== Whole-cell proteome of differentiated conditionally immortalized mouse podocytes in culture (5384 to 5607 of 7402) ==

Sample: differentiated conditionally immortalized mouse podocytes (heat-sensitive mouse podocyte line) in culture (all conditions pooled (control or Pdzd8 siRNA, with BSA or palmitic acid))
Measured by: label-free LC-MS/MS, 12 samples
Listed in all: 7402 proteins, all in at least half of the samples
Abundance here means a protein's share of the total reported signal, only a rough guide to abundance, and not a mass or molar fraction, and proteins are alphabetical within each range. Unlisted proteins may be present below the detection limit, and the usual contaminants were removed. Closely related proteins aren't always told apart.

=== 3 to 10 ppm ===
Abhd11
Acyp1
Adcy9
Alg3
Ankrd49
Anks6
Ap3m2
Arel1
Arhgap22
Atg2a
Atp11c
Bag4
Baz2a
Bin3
Bltp1
Brd7
Cachd1
Cbll1
Ccdc174
Ccdc51
Ccdc92
Ccnk
Cdk13
Cdk16
Cdk5rap2
Cdkn2b
Cdkn2c
Cenpv
Chka
Chpf
Chst14
Clec16a
Cmc2
Cnnm2
Cnot8
Crlf2
Cxxc5
Ddx27
Ddx51
Dis3l
Dnajc21
Dock6
Dop1a
Dram2
Dynlt3
Dzip3
Edrf1
Efna5
Eif4ebp2
Elf2
Fam110a
Fam20c
Fam98c
Fbxo11
Fbxo9
Fdft1
Fibp
Fmo2
Fmo5
Foxc1
Frs2
Ftsj1
Furin
Fv1
Galnt14
Garre1
Gcfc2
Glce
Glis3
Gnaz
Gnptab
Gnptg
Gpn3
H2-DMb2
Hax1
Hdhd5
Hint3
Hmcn1
Homer1
Hoxb6
Hps3
Hs3st3a1
Hspb1
Iba57
Ift25
Ift88
Iftap
Inhbb
Jak2
Kalrn
Kansl3
Kctd9
Kdelr3
Khdc4
Kif3c
Klhdc2
Klhl7
Lipt1
Lmbrd2
Lrch4
Lrp5
Lrrc14
Luc7l
Lyst
Man1a1
Map2k5
Mars2
Mast4
Med27
Mex3d
Mif4gd
Mlxip
Mrpl10
Mrpl32
Mrpl43
Mrps21
Mtfr1l
Mtnd4
Mtus1
Mul1
Mycbp
Nacc2
Ncoa2
Ndufaf5
Nek4
Nol9
Nop9
Notch3
Nphp1
Oxa1l
Oxnad1
Oxsm
P10404 (MLV-related proviral Env polyprotein)
Pabir1
Pam
Pdcd2l
Pheta1
Pla2g7
Plekhg2
Plekhm3
Podxl2
Polr1b
Polr1e
Pomt2
Prr12
Ptgs1
Pts
Pus7l
Pwwp3a
Q5EBG8 (Uncharacterized protein C1orf50 homolog)
Q8BGC1 (UPF0489 protein C5orf22 homolog)
Q8K039 (Uncharacterized protein KIAA1143 homolog)
Qtrt2
Ralbp1
Rassf1
Rbpms2
Rc3h2
Rhbdf1
Ring1
Rlim
Rnf115
Rnf149
Rnf187
Rnf220
Rnf34
Rpia
Rrp1
Rrp15
Rrp1b
Runx1
Sec61a2
Sfr1
Sfrp1
Sik2
Sirt6
Slc44a1
Slc66a3
Slco1a5
Slit2
Smc2
Smg6
Snx10
Spon2
Srp14
Srr
Stat5b
Stoml2
Ston2
Strada
Stxbp5
Suds3
Susd6
Taf6
Tank
Tbc1d4
Tcf20
Tefm
Tigar
Tlr4
Tmem160
Tnks
Trmt61a
Tsen2
Tsku
Tsr1
Ttl
Tubgcp5
Txndc16
Uchl1
Ufsp1
Usp30
Vgll4
Vma22
Vps13d
Wdr41
Wnk4
Wwp1
Yrdc
Ythdc1
Zc3h13
Zcchc4
Zfyve21
Znf219
Zzz3